Sus scrofa Uncharacterized protein (RAVER1)

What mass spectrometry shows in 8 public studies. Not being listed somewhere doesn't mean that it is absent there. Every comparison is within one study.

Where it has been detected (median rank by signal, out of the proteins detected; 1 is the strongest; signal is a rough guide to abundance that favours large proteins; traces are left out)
peripheral blood mononuclear cells	no. 580 of 2800 (1 study)
pancreas	no. 1900 of 6500 (2 studies, 1700 to 2000)
pancreatic ductal organoids	no. 2200 of 8300 (1 study)
granulosa cells	no. 2200 of 4300 (1 study)
lung	no. 2700 of 6100 (1 study)
right atrium	no. 3100 of 5200 (1 study)
right ventricle	no. 3100 of 5000 (1 study)
left atrium	no. 3400 of 5200 (1 study)
left ventricle	no. 3300 of 5000 (1 study)

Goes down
6 months vs 0 months old, large-body Lijiang pigs [longissimus dorsi muscle of large-body Lijiang pigs]: 2x (n=3)
6 months vs 0 months old, small-body Lijiang pigs [longissimus dorsi muscle of small-body Lijiang pigs]: 2.5x (n=3)